rihA – Pyrimidine-specific ribonucleoside hydrolase RihA in Escherichia coli [P41409]

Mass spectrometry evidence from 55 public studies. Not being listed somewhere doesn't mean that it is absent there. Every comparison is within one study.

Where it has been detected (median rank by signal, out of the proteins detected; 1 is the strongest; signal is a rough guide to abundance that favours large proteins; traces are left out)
  adhered cells — #480 of 1000 (1 study)
  cultured cells (Escherichia coli with Escherichia virus T7) — #840 of 2700 (1 study)
  cultured cells (Escherichia coli with Escherichia phage hildybeyeler) — #950 of 2400 (1 study)
  cultured cells — #870 of 1900 (47 studies, middle half 600 to 1000)
  biofilm — #1000 of 2400 (1 study)
  cultured cells (Escherichia coli with Eggerthella lenta) — #880 of 1300 (1 study)
  cultured cells (Escherichia coli with Piromyces finnis) — #980 of 1600 (1 study)

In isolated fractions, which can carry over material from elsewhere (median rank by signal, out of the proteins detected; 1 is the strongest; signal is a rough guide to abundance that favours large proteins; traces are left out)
  cultured cells, soluble high molecular weight fraction — #320 of 1800 (1 study)

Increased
  Escherichia coli W3110 Δrha cells carrying a rhamnose-inducible expression vector, grown in LB; periplasmic hGH production (DsbA signal peptide) vs empty vector: 1.5-fold (n=3)
  Escherichia coli W3110 Δrha cells carrying a rhamnose-inducible expression vector, grown in LB; periplasmic hGH production (Hbp signal peptide) vs empty vector: 1.5-fold (n=3)
  Escherichia coli W3110 Δrha cells carrying a rhamnose-inducible expression vector, grown in LB; periplasmic hGH production (OmpA signal peptide) vs empty vector: 1.7-fold (n=3)
  Escherichia coli K-12 DH5α cells grown in M9LB medium; early stationary phase vs exponential phase: 1.4-fold (n=3)
  Escherichia coli K-12 MG1655 cells grown in Gutnick minimal medium and nitrogen-starved for 24 h; hfq deletion vs wild type: 1.3-fold (n=3)
  engineered formatotrophic Escherichia coli K4 strains carrying the mevalonate pathway plasmid; evolved K4Me2 vs K4e parental strain, during mevalonate production: 2.4-fold (n=4)

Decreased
  Escherichia coli K-12 MG1655 cells; L31 deletion vs wild type: 3.3-fold (n=3)
  Escherichia coli K-12 MG1655 cells grown in MOPS glucose minimal medium; aerobic vs anaerobic growth, wild type: 1.8-fold (n=3)
  Escherichia coli K-12 cells growing in LB; 90 min outgrowth vs stationary phase (0 min): 3.5-fold (n=2)
  Escherichia coli K-12 MG1655 cells grown in Gutnick minimal medium and nitrogen-starved for 24 h; sdsR deletion vs wild type: 1.6-fold (n=3)
  Escherichia coli ATCC 25922 grown to early stationary phase in Mueller-Hinton broth; nitroxoline-resistant mutant M7 vs wild type: 1.5-fold (n=4)
  Escherichia coli ATCC 25922 grown to early stationary phase in Mueller-Hinton broth; nitroxoline-resistant mutant M10 vs wild type: 3.7-fold (n=4)
  Escherichia coli ATCC 25922 cells grown in LB to early stationary phase; corramycin (0.125x MIC) vs DMSO: 1.5-fold (n=4)

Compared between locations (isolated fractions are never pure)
  Escherichia coli K-12 MG1655 cells grown in LB to early stationary phase; Tris/Triton X-100-soluble fraction vs Tris-soluble fraction: quantified only in Tris-soluble (n=3)